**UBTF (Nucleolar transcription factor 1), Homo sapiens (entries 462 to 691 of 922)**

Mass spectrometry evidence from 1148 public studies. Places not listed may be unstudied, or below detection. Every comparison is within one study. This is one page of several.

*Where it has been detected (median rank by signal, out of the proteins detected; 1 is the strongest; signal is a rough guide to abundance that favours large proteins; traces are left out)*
  BEAS-2B cells [rank 1600 of 5100 (2 studies, 1600 to 1700)]
  pancreatic duct-like organoids [rank 1600 of 5200 (2 studies, 1000 to 2300)]
  esophagus [rank 1600 of 4600 (4 studies, 1300 to 1700)]
  DAOY cells [rank 1800 of 5900 (2 studies, 540 to 3000)]
  Huh1 cells [rank 1800 of 5900 (2 studies, 1500 to 2100)]
  Caki-2 cells [rank 1300 of 3300 (1 study)]
  metastatic pancreatic ductal adenocarcinoma tumor [rank 1900 of 7000 (1 study)]
  HGEK-16 gingival keratinocytes (Homo sapiens with Aggregatibacter aphrophilus) [rank 1300 of 3300 (1 study)]
  adrenal gland [rank 1800 of 6300 (3 studies, 950 to 2200)]
  NUGC cells [rank 1100 of 2200 (1 study)]
  differentiated SH-SY5Y cells [rank 850 of 1300 (1 study)]
  luminal progenitor cells [rank 1800 of 5800 (1 study)]
  JSQ-3 cells [rank 1300 of 3300 (1 study)]
  KM12C cells [rank 1900 of 6800 (1 study)]
  brainstem organoids [rank 1300 of 3000 (1 study)]
  kidney [rank 1500 of 3900 (5 studies, 530 to 2200)]
  cholangiocytes [rank 2100 of 7500 (1 study)]
  kidney endothelial cells [rank 2200 of 8500 (1 study)]
  liver sinusoidal endothelial cells [rank 2000 of 6800 (1 study)]
  hTERT RPE-1 cells [rank 2000 of 7100 (3 studies, 840 to 2200)]
  ileum [rank 1400 of 3500 (1 study)]
  endometrium [rank 1500 of 4000 (1 study)]
  teratoma [rank 1400 of 3400 (1 study)]
  OKF6/TERT1 cells [rank 1500 of 4100 (1 study)]
  iPSC-derived neural stem cells [rank 930 of 1500 (1 study)]
  pancreatic tumor epithelium [rank 1300 of 3200 (1 study)]
  vertebra [rank 1800 of 5700 (1 study)]
  pancreatic islets [rank 1600 of 4700 (3 studies, 1200 to 1700)]
  skin-derived mast cells [rank 1500 of 4100 (1 study)]
  ACHN cells [rank 1400 of 3400 (1 study)]
  monocytes [rank 1300 of 3100 (2 studies, 1200 to 1500)]
  HFF-1 cells [rank 1700 of 4700 (4 studies, 1300 to 2300)]
  lung endothelial cells [rank 2200 of 8500 (1 study)]
  THP-1 cells (Homo sapiens with Mycobacterium marinum) [rank 1300 of 3100 (1 study)]
  synovial fibroblasts [rank 1900 of 6000 (1 study)]
  MUTZ-3 cells [rank 1600 of 4200 (1 study)]
  liver endothelial cells [rank 2300 of 8400 (1 study)]
  kidney tubulointerstitium [rank 2000 of 6800 (1 study)]
  A1847 cells [rank 1600 of 4400 (1 study)]
  IMR-90 cells [rank 2200 of 7500 (1 study)]
  heart [rank 1300 of 2800 (1 study)]
  CHLA-266 cells [rank 1300 of 2700 (1 study)]
  PeTa cells [rank 1500 of 3700 (1 study)]
  EGI-1 cells [rank 1900 of 5800 (1 study)]
  MFM223 and MDA-MB-231 cells [rank 2100 of 6900 (1 study)]
  THP-1 macrophages [rank 1800 of 4900 (7 studies, 710 to 2600)]
  lymphoma cell lines [rank 2400 of 9100 (1 study)]
  cortical neurons [rank 1200 of 2200 (1 study)]
  MKN cells [rank 1200 of 2200 (1 study)]
  cardiac endothelial cells [rank 2300 of 8400 (1 study)]
  UPMM2 cells [rank 1400 of 3000 (1 study)]
  ReN-derived astrocytes [rank 1200 of 2300 (1 study)]
  colon cancer cells [rank 2000 of 6100 (1 study)]
  dermal lymphatic endothelial cells [rank 1700 of 4600 (1 study)]
  keratinocytes [rank 1700 of 4200 (4 studies, 1200 to 2400)]
  H1944 cells [rank 1300 of 2700 (1 study)]
  RCC4 cells [rank 2000 of 6300 (1 study)]
  SCC61 cells [rank 1500 of 3300 (1 study)]
  LNCaP-abl cells [rank 1100 of 1900 (1 study)]
  PC-3 and PC-3M cells [rank 1300 of 2600 (1 study)]
  Capan-2 cells [rank 1600 of 3700 (2 studies, 1500 to 1600)]
  cardiac organoids [rank 1900 of 5200 (2 studies, 1300 to 2400)]
  articular chondrocytes [rank 2200 of 7200 (1 study)]
  HFE cells [rank 1100 of 1700 (1 study)]
  HPAF-II cells [rank 1600 of 3800 (2 studies, 1500 to 1800)]
  KGN cells [rank 1700 of 4100 (3 studies, 1400 to 2700)]
  SK-HEP-1 cells [rank 1600 of 3600 (1 study)]
  patient-derived glioblastoma cells [rank 1700 of 4100 (1 study)]
  iPSC-derived neural stem cells (Homo sapiens with Dengue virus) [rank 1000 of 1500 (1 study)]
  lung [rank 1800 of 4700 (5 studies, 1400 to 2400)]
  Huh7 xenograft tumor (Homo sapiens with Mus musculus) [rank 1800 of 4400 (1 study)]
  AML blasts [rank 2000 of 5800 (2 studies, 900 to 3200)]
  trophectoderm stem cells [rank 1500 of 3000 (1 study)]
  hepatocytes [rank 1900 of 5100 (3 studies, 1900 to 3000)]
  LM3 cells [rank 2000 of 5300 (1 study)]
  HPDE cells [rank 1400 of 2500 (1 study)]
  nasal epithelium ALI culture [rank 1800 of 4300 (1 study)]
  H1688 cells [rank 1300 of 2200 (1 study)]
  pheochromocytoma cells [rank 1600 of 3600 (1 study)]
  granulosa cells [rank 2000 of 5200 (2 studies, 1900 to 2000)]
  SUIT-2 cells [rank 1400 of 2500 (1 study)]
  ECRF24 cells [rank 1600 of 3300 (1 study)]
  C1R cells [rank 1300 of 2200 (1 study)]
  OVCAR-8 cells [rank 2200 of 6300 (2 studies, 1300 to 3100)]
  iPSC-derived cortical neurons [rank 2100 of 5500 (2 studies, 1200 to 2900)]
  coronary artery endothelial cells [rank 1900 of 4700 (3 studies, 1200 to 2400)]
  ChiPS4 cells [rank 1700 of 3900 (1 study)]
  iPSC-derived dopaminergic neurons [rank 2600 of 8800 (1 study)]
  Purkinje cells [rank 1600 of 3400 (1 study)]
  right atrial appendage [rank 1800 of 3900 (1 study)]
  thyroid [rank 1300 of 2200 (1 study)]
  exocrine pancreas parenchyma [rank 1400 of 2500 (1 study)]
  Panc 10.05 cells [rank 2100 of 5500 (1 study)]
  bronchial epithelial cells (Homo sapiens with Severe acute respiratory syndrome-related coronavirus) [rank 2100 of 5400 (1 study)]
  skull [rank 1800 of 4200 (2 studies, 1700 to 2000)]
  glioma stem cells [rank 2400 of 7000 (3 studies, 1600 to 3900)]
  skin [rank 1900 of 4200 (6 studies, 1200 to 2900)]
  Flp-In T-REx 293 cells [rank 2600 of 8300 (1 study)]
  HUVEC [rank 2300 of 6500 (5 studies, 1400 to 2600)]
  WPMY-1 cells [rank 1600 of 3100 (1 study)]
  NCI-H838 cells [rank 1600 of 3100 (1 study)]
  colorectal tumor [rank 2000 of 5100 (4 studies, 1800 to 2400)]
  nasal epithelium ALI culture (Homo sapiens with Severe acute respiratory syndrome coronavirus 2) [rank 1900 of 4300 (1 study)]
  kidney tubules [rank 2000 of 5000 (1 study)]
  iPSC-derived endothelial cells [rank 2400 of 6700 (1 study)]
  colon [rank 1900 of 4400 (5 studies, 650 to 2500)]
  esophageal epithelium [rank 1500 of 2500 (1 study)]
  limbal epithelial stem cells [rank 1900 of 4100 (1 study)]
  temporal cortex [rank 2100 of 5300 (1 study)]
  CD8+ T cell clones [rank 1600 of 2800 (1 study)]
  air-liquid interface bronchial epithelial cultures (Homo sapiens with Rhinovirus C) [rank 1300 of 1900 (1 study)]
  coronary artery smooth muscle cells [rank 1900 of 4000 (1 study)]
  PL45 cells [rank 1500 of 2500 (1 study)]
  high-grade glioma [rank 1400 of 2300 (1 study)]
  bronchial epithelial cells (Homo sapiens with Severe acute respiratory syndrome coronavirus 2) [rank 2200 of 5400 (1 study)]
  olfactory neuroepithelial cells [rank 1600 of 2900 (1 study)]
  LN-229 cells [rank 1600 of 2900 (1 study)]
  786-O cells [rank 1400 of 2200 (1 study)]
  HBEC3-KT cells [rank 2000 of 4600 (1 study)]
  MKL-1 cells (Homo sapiens with Merkel cell polyomavirus) [rank 1900 of 3900 (1 study)]
  SK-MEL-239 cells [rank 2100 of 4700 (1 study)]
  blood outgrowth endothelial cells [rank 2800 of 8300 (1 study)]
  DKFZ-BT66 cells [rank 2300 of 5700 (1 study)]
  stem cell-derived cardiomyocyte aggregates [rank 1900 of 4000 (1 study)]
  HFF-1 cells (Homo sapiens with Monkeypox virus) [rank 1700 of 3000 (1 study)]
  olfactory mucosa [rank 1800 of 3300 (1 study)]
  muscle-tendon tissue [rank 1700 of 3000 (1 study)]
  AGS cells [rank 2200 of 5300 (3 studies, 1100 to 2500)]
  endothelial colony forming cells [rank 2800 of 8300 (1 study)]
  GSC456 glioblastoma stem cells [rank 2600 of 7000 (1 study)]
  AsPC-1 cells [rank 2300 of 5300 (2 studies, 1700 to 2800)]
  bone marrow mesenchymal stromal cells [rank 2400 of 5800 (1 study)]
  bronchial epithelial cells [rank 2100 of 4600 (2 studies, 2000 to 2200)]
  HCCLM3 cells [rank 2400 of 5800 (1 study)]
  N/TERT keratinocytes [rank 2100 of 4700 (1 study)]
  cultured adipocytes [rank 2400 of 6000 (1 study)]
  lung tumor [rank 1900 of 3500 (3 studies, 1500 to 3600)]
  LN-18 cells [rank 1500 of 2300 (1 study)]
  bone marrow mesenchymal progenitor cells [rank 1900 of 3500 (1 study)]
  skin fibroblasts [rank 2100 of 4400 (5 studies, 1200 to 2800)]
  RMG-1 cells [rank 1600 of 2500 (1 study)]
  low-density neutrophils [rank 1800 of 3200 (1 study)]
  glioblastoma stem cells [rank 1700 of 2900 (2 studies, 1400 to 2100)]
  adipose tissue mast cells [rank 1700 of 3000 (1 study)]
  HMEC-1 cells [rank 1800 of 3300 (1 study)]
  skull bone marrow [rank 2100 of 4300 (1 study)]
  head and neck squamous cell carcinoma tumor [rank 3100 of 9200 (1 study)]
  glioblastoma tumor [rank 1800 of 3100 (1 study)]
  3D bone model [rank 1900 of 3300 (1 study)]
  adipose-derived stem cells [rank 1800 of 3100 (1 study)]
  colon mucosa [rank 2200 of 4600 (2 studies, 1700 to 2700)]
  brain [rank 2500 of 5700 (2 studies, 2100 to 2800)]
  organotypic epidermis [rank 2700 of 6700 (1 study)]
  LGG275 astrocytoma cells [rank 2400 of 5300 (1 study)]
  SCaBER cells [rank 2400 of 5400 (1 study)]
  placental villi (Homo sapiens with Zika virus) [rank 1900 of 3200 (1 study)]
  differentiated neural progenitor cells [rank 2600 of 5900 (1 study)]
  liver [rank 2400 of 5200 (10 studies, middle half 2000 to 3000)]
  monocyte-derived mature dendritic cells (Homo sapiens with Human alphaherpesvirus 1) [rank 2100 of 3900 (1 study)]
  neutrophils [rank 1800 of 2800 (4 studies, 200 to 3200)]
  monocyte-derived macrophages [rank 2600 of 5700 (4 studies, 1600 to 3000)]
  C3A cells [rank 2000 of 3400 (1 study)]
  SGBS preadipocytes [rank 1700 of 2600 (1 study)]
  monocyte-derived mature dendritic cells [rank 2100 of 3900 (1 study)]
  urinary bladder [rank 2300 of 4600 (1 study)]
  endothelial cells [rank 2300 of 4300 (1 study)]
  HCT-15 cells [rank 2600 of 5900 (2 studies, 2100 to 3200)]
  hepatic stellate cells [rank 2800 of 6400 (1 study)]
  intracellular in epithelial cells (Pseudomonas aeruginosa with Homo sapiens) [rank 2200 of 4200 (1 study)]
  enteroids [rank 2800 of 6300 (1 study)]
  placenta barrier model [rank 2900 of 7000 (1 study)]
  OE19 cells [rank 2000 of 3200 (1 study)]
  SiHa cells (Homo sapiens with Human papillomavirus type 16) [rank 2200 of 3900 (1 study)]
  blood neutrophils [rank 2200 of 4000 (5 studies, 1700 to 2600)]
  liver spheroids [rank 2700 of 5900 (1 study)]
  colon goblet cells [rank 2900 of 6800 (1 study)]
  myotubes [rank 2500 of 4800 (1 study)]
  epidermis of skin equivalent [rank 2200 of 3700 (1 study)]
  monocyte-derived mature dendritic cells (Homo sapiens with Human alphaherpesvirus 2) [rank 2200 of 3900 (1 study)]
  cardiac microtissue [rank 2100 of 3300 (1 study)]
  LX-2 cells [rank 3100 of 7300 (2 studies, 2200 to 4000)]
  white matter [rank 2600 of 5200 (2 studies, 2500 to 2700)]
  placental villi [rank 2100 of 3200 (1 study)]
  mitral valve [rank 2000 of 3000 (1 study)]
  HCC1937 cells [rank 2300 of 4100 (1 study)]
  skeletal muscle [rank 2600 of 5100 (1 study)]
  iPSC-derived macrophages [rank 3200 of 7200 (2 studies, 2900 to 3400)]
  mature monocyte-derived dendritic cells (Homo sapiens with human herpesvirus 2) [rank 2300 of 3800 (1 study)]
  neuroepithelial stem cells [rank 2100 of 3200 (1 study)]
  differentiated neurons [rank 2100 of 3200 (1 study)]
  cerebellum [rank 2300 of 3700 (4 studies, 2100 to 2500)]
  bile duct [rank 2600 of 4600 (1 study)]
  thoracic aorta [rank 3200 of 6800 (1 study)]
  microglia [rank 3300 of 7200 (1 study)]
  H226 cells [rank 2200 of 3100 (1 study)]
  left ventricle [rank 3200 of 6700 (2 studies, 3000 to 3400)]
  pleura [rank 2900 of 5500 (1 study)]
  trophoblast stem cells [rank 2800 of 5200 (2 studies, 2000 to 3600)]
  melanoma [rank 3300 of 7300 (3 studies, 2000 to 4100)]
  mature monocyte-derived dendritic cells (Homo sapiens with human herpesvirus 1) [rank 2400 of 3800 (1 study)]
  primary hepatocytes [rank 2900 of 5400 (2 studies, 2500 to 3300)]
  mature monocyte-derived dendritic cells [rank 2500 of 3800 (1 study)]
  patient-derived tumoroids [rank 3300 of 6600 (1 study)]
  intestinal epithelial cell monolayers [rank 3000 of 5500 (1 study)]
  jejunal enteroids [rank 3400 of 6700 (1 study)]
  dental pulp stem cells [rank 2800 of 4400 (1 study)]
  heart left ventricle [rank 3500 of 6800 (2 studies, 2900 to 4000)]
  intestinal organoid monolayers (Homo sapiens with microbial community) [rank 3500 of 6300 (1 study)]
  induced hepatocytes [rank 3400 of 5900 (1 study)]
  skin organoid epidermis [rank 3800 of 7100 (1 study)]
  blastocyst [rank 3600 of 5800 (1 study)]
  gingival fibroblasts (Homo sapiens with Human alphaherpesvirus 1) [rank 3400 of 5200 (1 study)]
  anterior lens capsule [rank 3800 of 5500 (1 study)]
  interventricular septum [rank 3800 of 5400 (1 study)]
  myocardium [rank 4000 of 6000 (1 study)]
  jejunal mucosa [rank 4500 of 6400 (1 study)]

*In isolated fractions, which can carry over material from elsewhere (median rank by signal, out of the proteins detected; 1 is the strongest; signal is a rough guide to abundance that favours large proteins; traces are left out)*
  Huh7 cells, nucleus [rank 67 of 4200 (1 study)]
  KU812 cells, RNA-binding proteome [rank 49 of 1400 (1 study)]
  HEK293 cells, chromatin [rank 97 of 4500 (1 study)]
  Huh7 cells, cytoplasm [rank 160 of 5700 (1 study)]
  HCT116 cells, nucleoli [rank 76 of 970 (1 study)]
  RPE1 cells, chromatin [rank 190 of 4600 (1 study)]
  REH cells, nucleus [rank 100 of 1400 (1 study)]
  KBM-7 cells, chromatin [rank 170 of 3200 (1 study)]
  HAP1 cells, nucleus [rank 150 of 2400 (1 study)]
  fibroblasts, nucleus [rank 320 of 6600 (1 study)]
  HL-60 cells, nucleus [rank 180 of 1900 (1 study)]
  fibroblasts, nucleus (Homo sapiens with Murine respirovirus) [rank 360 of 6600 (1 study)]
  MCF7 cells, membrane and organelle fraction [rank 200 of 1800 (1 study)]
  HEK293 cells, Sarkosyl-soluble fraction [rank 300 of 3300 (1 study)]